Title: H4C16 (Histone H4), Mus musculus

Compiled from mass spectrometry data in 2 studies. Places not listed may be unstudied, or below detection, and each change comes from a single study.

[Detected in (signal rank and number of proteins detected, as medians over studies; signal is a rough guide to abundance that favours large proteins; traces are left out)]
- Pfa1 embryonic fibroblasts | no. 4 of 2800 (1 study)

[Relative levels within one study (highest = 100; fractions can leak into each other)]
- cerebellum 100, olfactory bulb 56, septum 47, tectum 42, down to hippocampus 36

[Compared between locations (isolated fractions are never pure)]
- cerebellum vs frontal cortex [Mus musculus]: 2.3x higher (n=8)